Whole-cell proteome of Chlamydomonas reinhardtii strain t222+ grown mixotrophically in TAP medium (rows 1–146 of 3525)

Cells of the green alga Chlamydomonas reinhardtii, wild-type strain t222+, were grown in acetate-containing TAP medium under mixotrophic conditions and kept in mid-log phase before harvest. Whole-cell protein extracts were digested and measured by label-free mass spectrometry. Strain t222+ is the genetic background of the pgr5 mutant, which lacks a regulator of cyclic electron flow around photosystem I and is studied for sustained hydrogen production.

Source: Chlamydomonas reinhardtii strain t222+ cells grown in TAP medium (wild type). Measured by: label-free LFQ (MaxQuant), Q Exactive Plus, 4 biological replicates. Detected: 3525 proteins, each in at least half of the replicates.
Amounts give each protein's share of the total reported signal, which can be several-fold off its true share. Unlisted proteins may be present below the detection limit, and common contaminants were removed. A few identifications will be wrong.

Gene,Protein,Share (%)
EEF1A3,Putative eukaryotic translation initiation factor 1 alpha___(1 of 1) KOG0459 - Polypeptide release factor 3,2.6
rbcL,Ribulose bisphosphate carboxylase large chain,2.1
atpB,"ATP synthase subunit beta, chloroplastic",1.5
atpA,"ATP synthase subunit alpha, chloroplastic",1.5
ACH1,Aconitate hydratase___(1 of 1) 4.2.1.3 - Aconitate hydratase / Citrate(isocitrate) hydro-lyase,1.3
ICL1,Isocitrate lyase___(1 of 1) 4.1.3.1 - Isocitrate lyase / Isocitritase,1.2
SAH1,S-Adenosyl homocysteine hydrolase___(1 of 1) 3.3.1.1 - Adenosylhomocysteinase / SAHase,1.1
GAPA,"Glyceraldehyde-3-phosphate dehydrogenase A, chloroplastic",1.1
PSBP,"Oxygen-evolving enhancer protein 2, chloroplastic",1
METM,S-adenosylmethionine synthase,1
psbB,Photosystem II CP47 reaction center protein,1
ACS3,"Acetyl-CoA synthetase/ligase___(1 of 3) K01895 - acetyl-CoA synthetase (ACSS, acs)",0.98
PSBO,Photosystem II Oxygen Evolution Enhancer protein 1___(1 of 1) K02716 - photosystem II oxygen-evolving enhancer protein 1 (psbO),0.93
psbC,Photosystem II CP43 reaction center protein,0.91
METE,,0.84
ALDCHL,"Fructose-bisphosphate aldolase 1, chloroplastic",0.8
LCIB,Low-CO2-inducible protein B,0.77
TRK1,Transketolase___(1 of 1) 2.2.1.1 - Transketolase / Glycoaldehyde transferase,0.77
TUBB1,Tubulin beta-1/beta-2 chain,0.76
ATP1A,"Mitochondrial F1F0 ATP synthase, alpha subunit___(1 of 1) K02132 - F-type H+-transporting ATPase subunit alpha (ATPeF1A, ATP5A1, ATP1)",0.75
RBCS2/RBCS1,"Ribulose bisphosphate carboxylase small subunit, chloroplastic 2",0.71
EFG2,Ribosomal protein S5/Elongation Factor G/III/V family protein___(1 of 1) K03234 - elongation factor 2 (EEF2),0.71
PSBQ,"Oxygen-evolving enhancer protein 3, chloroplastic",0.69
TUBA1,Tubulin alpha-1 chain,0.64
LHCBM5,Light-harvesting Chlorophyll a/b binding protein of LHCII___(1 of 6) K08912 - light-harvesting complex II chlorophyll a/b binding protein 1 (LHCB1),0.64
MAS1,Malate synthase___(1 of 1) 2.3.3.9 - Malate synthase / Malic-condensing enzyme,0.64
LCIC,Low-CO2 inducible protein C,0.6
psbD,Photosystem II D2 protein,0.59
PGK1,"Phosphoglycerate kinase, chloroplast precursor___(1 of 1) 2.7.2.3 - Phosphoglycerate kinase",0.58
CHLRE_05g236100v5,Uncharacterized protein,0.53
Lhcb4,Chlorophyll a-b binding protein CP29,0.53
PSAF,"Photosystem I reaction center subunit III, chloroplastic",0.52
ATP2,"ATP synthase subunit beta, mitochondrial",0.52
LHCB5,,0.52
tufA,"Elongation factor Tu, chloroplastic",0.51
LHCBM4,Light-harvesting Chlorophyll a/b binding protein of LHCII___(1 of 6) K08912 - light-harvesting complex II chlorophyll a/b binding protein 1 (LHCB1),0.48
LHCBM3,Light-harvesting complex II chlorophyll a/b binding protein M3___(1 of 6) K08912 - light-harvesting complex II chlorophyll a/b binding protein 1 (LHCB1),0.47
MDN1,"NAD-dependent malate dehydrogenase, chloroplastic___(1 of 1) PTHR11540//PTHR11540:SF14 - MALATE AND LACTATE DEHYDROGENASE // MALATE DEHYDROGENASE, CHLOROPLASTIC",0.47
psaA,Photosystem I P700 chlorophyll a apoprotein A1,0.46
GAP1,Glyceraldehyde 3-phosphate dehydrogenase___(1 of 2) 1.2.1.12 - Glyceraldehyde-3-phosphate dehydrogenase (phosphorylating) / Triosephosphate dehydrogenase,0.45
RPL4,"Ribosomal protein L4___(1 of 1) K02930 - large subunit ribosomal protein L4e (RP-L4e, RPL4)",0.44
PCK1,Phosphoenolpyruvate carboxykinase___(1 of 1) 4.1.1.49,0.41
LHCBM1,Light-harvesting Chlorophyll a/b binding protein of LHCII___(1 of 3) K08913 - light-harvesting complex II chlorophyll a/b binding protein 2 (LHCB2),0.4
FMG1,Flagella Membrane Glycoprotein 1A,0.4
PGH1,Enolase___(1 of 1) 4.2.1.11 - Phosphopyruvate hydratase / Enolase,0.39
psaD,"Photosystem I reaction center subunit II, chloroplastic",0.38
LHCBM7,Light-harvesting Chlorophyll a/b binding protein of LHCII___(1 of 3) K08913 - light-harvesting complex II chlorophyll a/b binding protein 2 (LHCB2),0.38
petA,Cytochrome f,0.38
VDAC1,Voltage-dependent anion-selective channel protein___(1 of 2) K15040 - voltage-dependent anion channel protein 2 (VDAC2),0.37
RPP0,"Acidic ribosomal protein P0, Ribosomal protein L10___(1 of 1) K02941 - large subunit ribosomal protein LP0 (RP-LP0, RPLP0)",0.36
HSP70B,Heat shock protein 70B___(1 of 1) PTHR19375//PTHR19375:SF147 - HEAT SHOCK PROTEIN 70KDA // SUBFAMILY NOT NAMED,0.36
PETE,"Plastocyanin, chloroplastic",0.35
HSP70A,Heat shock protein 70A___(1 of 1) K03283 - heat shock 70kDa protein 1/8 (HSPA1_8),0.35
FAP303,"Flagellar Associated Protein 303___(1 of 3) PTHR13780//PTHR13780:SF49 - AMP-ACTIVATED PROTEIN KINASE, GAMMA REGULATORY SUBUNIT // SUBFAMILY NOT NAMED",0.35
RPS4,"Cytosolic 80S ribosomal protein S4___(1 of 1) K02987 - small subunit ribosomal protein S4e (RP-S4e, RPS4)",0.34
psaB,Photosystem I P700 chlorophyll a apoprotein A2,0.34
GP2,,0.33
RB60,"Protein disulfide isomerase 1___(1 of 1) K09580 - protein disulfide-isomerase A1 (PDIA1, P4HB)",0.33
RPL3,"Cytosolic 80S ribosomal protein L3___(1 of 1) K02925 - large subunit ribosomal protein L3e (RP-L3e, RPL3)",0.33
LHCA8,Light-harvesting protein of photosystem I___(1 of 3) K08911 - light-harvesting complex I chlorophyll a/b binding protein 5 (LHCA5),0.32
H4-I,Histone H4,0.32
psbE,Cytochrome b559 subunit alpha,0.32
CHLRE_06g263250v5,//unknown protein//,0.31
ABT,"ADP,ATP carrier protein",0.3
psbA,Photosystem II protein D1,0.3
PRX1,"2-cys Peroxiredoxin___(1 of 1) PTHR10681//PTHR10681:SF108 - THIOREDOXIN PEROXIDASE // 2-CYS PEROXIREDOXIN BAS1, CHLOROPLASTIC",0.29
FTT1,14-3-3-like protein,0.28
HSP90A,"Heat shock protein 90A___(1 of 1) K04079 - molecular chaperone HtpG (htpG, HSP90A)",0.28
GBLP,Small ribosomal subunit protein RACK1,0.28
CIS2,"Citrate synthase, glyoxysomal/microbody form___(1 of 1) PTHR11739:SF4 - CITRATE SYNTHASE, PEROXISOMAL",0.27
RPL13,"Cytosolic 80S ribosomal protein L12___(1 of 1) K02873 - large subunit ribosomal protein L13e (RP-L13e, RPL13)",0.27
PRX2,2-cys Peroxiredoxin___(1 of 3) K03386 - peroxiredoxin (alkyl hydroperoxide reductase subunit C),0.27
FAP102,Flagellar Associated Protein 102___(1 of 20) PF02469,0.27
MCP14,"Mitochondrial substrate carrier protein___(1 of 1) K15104 - solute carrier family 25 (mitochondrial oxoglutarate transporter), member 11 (SLC25A11, OGC)",0.27
CAH5,Mitochondrial carbonic anhydrase___(1 of 3) PTHR11002//PTHR11002:SF17 - CARBONIC ANHYDRASE // SUBFAMILY NOT NAMED,0.26
LHCA6,Light-harvesting protein of photosystem I___(1 of 2) K08910 - light-harvesting complex I chlorophyll a/b binding protein 4 (LHCA4),0.26
FTT2,14-3-3 protein___(1 of 2) K06630 - 14-3-3 protein epsilon (YWHAE),0.26
ATPC,"ATP synthase gamma chain, chloroplastic",0.25
MDY4,Malate dehydrogenase 4___(1 of 3) K00026 - malate dehydrogenase (MDH2),0.24
ASA1,Mitochondrial F1F0 ATP synthase associated protein 1,0.24
HLA3,Bicarbonate ABC transporter___(1 of 13) 3.6.3.44 - Xenobiotic-transporting ATPase / Steroid-transporting ATPase,0.24
RPS8,"Cytosolic 80S ribosomal protein S8___(1 of 1) K02995 - small subunit ribosomal protein S8e (RP-S8e, RPS8)",0.24
PFL1,Pyruvate-formate lyase___(1 of 1) 2.3.1.54 - Formate C-acetyltransferase / Pyruvate formate-lyase,0.24
CHLRE_04g222700v5,"Elongation Factor 3 and ABC transporter___(1 of 2) K03235 - elongation factor 3 (EF3, TEF3)",0.24
RPS14,Small ribosomal subunit protein uS11,0.23
IDH3,"Isocitrate dehydrogenase, NADP-dependent___(1 of 1) 1.1.1.42",0.23
FNR1,"Ferredoxin-NADP reductase, chloroplast___(1 of 1) 1.18.1.2 - Ferredoxin--NADP(+) reductase",0.22
LHCA9,Light-harvesting protein of photosystem I___(1 of 3) K08911 - light-harvesting complex I chlorophyll a/b binding protein 5 (LHCA5),0.22
RPL14,"Cytosolic 80S ribosomal protein L14___(1 of 1) K02875 - large subunit ribosomal protein L14e (RP-L14e, RPL14)",0.22
CHLRE_07g344400v5,(1 of 3) 1.1.1.95 - Phosphoglycerate dehydrogenase / Phosphoglyceric acid dehydrogenase,0.22
COP1,Chlamyopsin 1,0.21
GLN2,Glutamine synthetase___(1 of 2) PTHR20852:SF57 - GLUTAMINE SYNTHETASE 2 CYTOPLASMIC,0.21
CHLREDRAFT_168484,Small ribosomal subunit protein eS1,0.21
LHCA5,Light-harvesting protein 5 of photosystem I___(1 of 2) K08910 - light-harvesting complex I chlorophyll a/b binding protein 4 (LHCA4),0.21
MPPA2,Mitochondrial processing peptidase alpha subunit and Complex III Core II subunit___(1 of 1) PTHR11851:SF120 - MITOCHONDRIAL-PROCESSING PEPTIDASE SUBUNIT ALPHA-2,0.21
DII4,Actin,0.21
VDAC2,Voltage-dependent anion-selective channel protein___(1 of 2) K15040 - voltage-dependent anion channel protein 2 (VDAC2),0.2
AST1,"Aspartate aminotransferase___(1 of 1) K14454 - aspartate aminotransferase, cytoplasmic (GOT1)",0.2
EIF4A,Eukaryotic initiation factor 4A___(1 of 1) PTHR24031//PTHR24031:SF308 - RNA HELICASE // SUBFAMILY NOT NAMED,0.2
BIP1,"Endoplasmic reticulum associated Hsp70 protein___(1 of 2) K09490 - heat shock 70kDa protein 5 (HSPA5, BIP)",0.2
RPL27,"Cytosolic 80S ribosomal protein L27___(1 of 1) K02901 - large subunit ribosomal protein L27e (RP-L27e, RPL27)",0.2
CMP1,"Carbamoyl phosphate synthase, large subunit___(1 of 1) K01955 - carbamoyl-phosphate synthase large subunit (carB, CPA2)",0.2
LHCA7,Light-harvesting protein of photosystem I___(1 of 3) K08911 - light-harvesting complex I chlorophyll a/b binding protein 5 (LHCA5),0.2
FAP24,Flagellar Associated Protein 24,0.19
LCI5,Low-CO2-inducible protein 5,0.19
RPS9,"Cytosolic 80S ribosomal protein S9___(1 of 1) K02997 - small subunit ribosomal protein S9e (RP-S9e, RPS9)",0.19
rps3,Small ribosomal subunit protein uS3c,0.19
UPT1,UDP-Arabinosyl mutase. .___(1 of 1) 5.4.99.30 - UDP-arabinopyranose mutase,0.19
CHLRE_13g573351v5,"(1 of 1) K02960 - small subunit ribosomal protein S16e (RP-S16e, RPS16)",0.19
ATPVA1,"Vacuolar ATP synthase subunit A___(1 of 1) K02145 - V-type H+-transporting ATPase subunit A (ATPeV1A, ATP6A)",0.19
GCSP,"Glycine cleavage system, P protein___(1 of 1) 1.4.4.2",0.19
RPL6,"Cytosolic 80S ribosomal protein L6___(1 of 1) K02934 - large subunit ribosomal protein L6e (RP-L6e, RPL6)",0.19
RPL13A,"Cytosolic 80S ribosomal protein L13a___(1 of 1) K02872 - large subunit ribosomal protein L13Ae (RP-L13Ae, RPL13A)",0.18
GBP1,G-strand telomere binding protein___(1 of 3) PTHR23003 - RNA RECOGNITION MOTIF RRM DOMAIN CONTAINING PROTEIN,0.18
CGLD37,"glycine-rich RNA-binding protein___(1 of 90) PF00076 - RNA recognition motif. (a.k.a. RRM, RBD, or RNP domain) (RRM_1)",0.18
SHMT1,"Serine hydroxymethyltransferase___(1 of 1) PTHR11680:SF10 - SERINE HYDROXYMETHYLTRANSFERASE 1, MITOCHONDRIAL",0.18
RPL9,"Cytosolic 80S ribosomal protein L9___(1 of 1) K02940 - large subunit ribosomal protein L9e (RP-L9e, RPL9)",0.18
RPL7,"Cytosolic 80S ribosomal protein L7___(1 of 1) K02937 - large subunit ribosomal protein L7e (RP-L7e, RPL7)",0.17
ATPD,"ATP synthase delta chain, chloroplastic",0.17
PSBR,"Photosystem II protein PSBR, chloroplastic",0.17
CARB1,"Biotin carboxylase___(1 of 1) K01961 - acetyl-CoA carboxylase, biotin carboxylase subunit (accC)",0.17
RPS6,"Cytosolic 80S ribosomal protein S6___(1 of 1) K02991 - small subunit ribosomal protein S6e (RP-S6e, RPS6)",0.17
RPL10,"Cytosolic 80S ribosomal protein L10___(1 of 1) K02866 - large subunit ribosomal protein L10e (RP-L10e, RPL10)",0.17
RPP2,"Acidic ribosomal protein P2___(1 of 1) K02943 - large subunit ribosomal protein LP2 (RP-LP2, RPLP2)",0.17
STA2,Granule-bound starch synthase I___(1 of 2) 2.4.1.242 - NDP-glucose--starch glucosyltransferase / Waxy protein,0.17
RPL18A,"Cytosolic 80S ribosomal protein L18a___(1 of 1) K02882 - large subunit ribosomal protein L18Ae (RP-L18Ae, RPL18A)",0.16
ppa2,Soluble inorganic pyrophosphatase 2,0.16
PRPL1,"Chloroplast ribosomal protein L1___(1 of 1) K02863 - large subunit ribosomal protein L1 (RP-L1, MRPL1, rplA)",0.16
LHCA1,,0.16
RCA1,"rubisco activase___(1 of 2) KOG0651 - 26S proteasome regulatory complex, ATPase RPT4",0.16
RPS18,"Cytosolic 80S ribosomal protein S18___(1 of 1) K02964 - small subunit ribosomal protein S18e (RP-S18e, RPS18)",0.16
FSD1,Fe superoxide dismutase___(1 of 1) PTHR11404//PTHR11404:SF8 - SUPEROXIDE DISMUTASE 2 // SUPEROXIDE DISMUTASE,0.16
HTB27,Histone H2B___(1 of 27) K11252 - histone H2B (H2B),0.16
AAT1,//unknown protein//,0.16
RB38,"Chloroplast-targeted RNA-binding protein___(1 of 2) PTHR10302:SF8 - PROTEIN OSB2, CHLOROPLASTIC-RELATED",0.16
PSAG,"Photosystem I reaction center subunit V, chloroplastic",0.16
QCR1,Mitochondrial processing peptidase beta subunit and Complex III Core I subunit___(1 of 1) K17732 - mitochondrial-processing peptidase subunit beta,0.16
CHLRE_05g234637v5,"(1 of 1) K02957 - small subunit ribosomal protein S15Ae (RP-S15Ae, RPS15A)",0.16
OGD1,"2-oxoglutarate dehydrogenase, E1 subunit___(1 of 1) 1.2.4.2",0.16
ADH1,Dual function alcohol/acetaldehyde dehydrogenase___(1 of 3) 1.2.1.10,0.16
PHO2,Starch phosphorylase___(1 of 2) 2.4.1.1 - Glycogen phosphorylase / Polyphosphorylase,0.16
HAV2,Histone H2A variant___(1 of 1) KOG1757 - Histone 2A,0.16
RPS7,"Cytosolic 80S ribosomal protein S7___(1 of 1) K02993 - small subunit ribosomal protein S7e (RP-S7e, RPS7)",0.15
CHLRE_13g581650v5,Uncharacterized protein,0.15
AAI1,Acetohydroxy acid isomeroreductase___(1 of 1) 1.1.1.86 - Ketol-acid reductoisomerase (NADP(+)) / Dihydroxyisovalerate dehydrogenase (isomerizing),0.15
RPL7A,"Cytosolic 80S ribosomal protein L7a___(1 of 1) K02936 - large subunit ribosomal protein L7Ae (RP-L7Ae, RPL7A)",0.15

Besides the expected photosynthetic machinery (Rubisco, chloroplast ATP synthase, photosystem II core and oxygen-evolving proteins), the glyoxylate-cycle enzymes isocitrate lyase and malate synthase rank high, along with acetyl-CoA synthetase and PEP carboxykinase. Together these reflect assimilation of the acetate in TAP medium. The CO2-concentrating-mechanism proteins LCIB and LCIC are also prominent.